== C4B63_16g155 – Short-chain dehydrogenase in Trypanosoma cruzi ==

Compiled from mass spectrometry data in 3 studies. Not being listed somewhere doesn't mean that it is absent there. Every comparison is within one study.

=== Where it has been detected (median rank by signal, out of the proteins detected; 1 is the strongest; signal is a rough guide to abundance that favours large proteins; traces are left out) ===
• trypomastigotes — #140 of 2300 (1 study)
• cultured cells — #270 of 3200 (1 study)
• cultured cells (Trypanosoma cruzi with Rattus norvegicus) — #590 of 3100 (1 study)

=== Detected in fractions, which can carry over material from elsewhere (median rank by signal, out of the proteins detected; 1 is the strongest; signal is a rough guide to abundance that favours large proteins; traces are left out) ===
• cultured cells, soluble fraction — #420 of 2000 (1 study)

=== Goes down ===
• metacyclic trypomastigotes vs epimastigotes — Trypanosoma cruzi Sylvio X10 metacyclic trypomastigotes purified from culture vs Trypanosoma cruzi Sylvio X10 epimastigotes from axenic culture — 2.1× (n=4)
• amastigotes vs epimastigotes — Trypanosoma cruzi Sylvio X10 amastigotes purified from infected H9-C2 cardiomyocyte cultures vs Trypanosoma cruzi Sylvio X10 epimastigotes from axenic culture — 2× (n=4)
• cell-derived trypomastigotes vs epimastigotes — Trypanosoma cruzi Sylvio X10 cell culture-derived trypomastigotes from infected H9-C2 cardiomyocyte cultures vs Trypanosoma cruzi Sylvio X10 epimastigotes from axenic culture — 1.7× (n=4)